Uncharacterized protein (MYO5B), Sus scrofa

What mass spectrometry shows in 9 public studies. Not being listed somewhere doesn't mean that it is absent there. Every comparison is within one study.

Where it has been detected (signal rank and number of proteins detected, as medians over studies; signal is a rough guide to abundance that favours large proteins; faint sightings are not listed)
• anterior pituitary cells [#420 of 6400 (1 study)]
• distal colon [#780 of 3200 (1 study)]
• cecum [#930 of 3500 (1 study)]
• proximal colon [#1100 of 3500 (1 study)]
• ileum [#1100 of 3300 (1 study)]
• jejunum [#1100 of 3500 (1 study)]
• duodenum [#1200 of 3500 (1 study)]
• stomach pylorus [#1200 of 3000 (1 study)]
• kidney [#1400 of 3300 (1 study)]
• glomerulus [#880 of 1400 (1 study)]
• oocytes [#1000 of 1700 (1 study)]
• pancreatic ductal organoids [#2700 of 8300 (1 study)]
• pituitary gland [#2600 of 6400 (1 study)]
• stomach fundus [#1600 of 2400 (1 study)]
• endometrium [#2900 of 5100 (1 study)]
• pancreas [#4100 of 6000 (1 study)]